**Sus scrofa GDP-fucose protein O-fucosyltransferase 2 (POFUT2)**

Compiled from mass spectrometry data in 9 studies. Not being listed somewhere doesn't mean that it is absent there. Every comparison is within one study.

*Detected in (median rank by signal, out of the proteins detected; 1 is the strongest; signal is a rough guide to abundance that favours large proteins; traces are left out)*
oocytes [no. 680 of 1700 (1 study)]
endometrium [no. 1300 of 5100 (1 study)]
granulosa cells [no. 1300 of 3700 (2 studies, 840 to 1700)]
heart [no. 1500 of 2400 (1 study)]
right atrium [no. 2800 of 5200 (1 study)]
left ventricle [no. 2800 of 5000 (1 study)]
left atrium [no. 2900 of 5200 (1 study)]
pancreatic ductal organoids [no. 3700 of 8300 (1 study)]
right ventricle [no. 3000 of 5000 (1 study)]
lung [no. 4100 of 6100 (1 study)]
anterior pituitary cells [no. 4400 of 6400 (1 study)]